Uncharacterized protein (ATP5PB), Cavia porcellus

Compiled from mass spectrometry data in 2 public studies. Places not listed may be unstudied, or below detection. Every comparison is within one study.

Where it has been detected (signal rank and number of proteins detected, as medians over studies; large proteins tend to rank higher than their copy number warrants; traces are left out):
  cochlea [rank 230 of 1300 (1 study)]
  retina [rank 530 of 6600 (1 study)]
  sclera [rank 530 of 6100 (1 study)]
  choroid [rank 1400 of 6700 (1 study)]